Homo sapiens XAGE2 (X antigen family member 2)

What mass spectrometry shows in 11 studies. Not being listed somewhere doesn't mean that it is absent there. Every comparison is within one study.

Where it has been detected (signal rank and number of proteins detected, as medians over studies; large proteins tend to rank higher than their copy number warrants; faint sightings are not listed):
- amnion — #820 of 2100 (1 study)
- BeWo b30 cells — #1100 of 4000 (1 study)
- SK-BR-3 cells — #1100 of 3200 (1 study)
- trophoblast stem cells — #1500 of 4400 (1 study)
- NCI-H1568 cells — #2100 of 7200 (1 study)
- placenta — #1000 of 1600 (1 study)
- placenta barrier model — #2400 of 7000 (1 study)

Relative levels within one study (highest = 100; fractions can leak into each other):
- MDA-MB-468 cells 100, MDA-MB-453 cells 13, HCC1937 cells 12, HCC1599 cells 12, down to HCC2157 cells 8

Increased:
- embryoid body differentiation vs undifferentiated stem cells [embryoid bodies differentiated from human HS980 embryonic stem cells vs human HS980 embryonic stem cells]: 3.8x (n=3)
- 2% DMSO vs N2B27 medium without DMSO [human naive pluripotent stem cells differentiated in 2D culture toward trophectoderm]: 2x

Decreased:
- Torin plus ATR inhibitor vs Torin alone [cultured human cells (FamC set)]: 1.4x (n=4)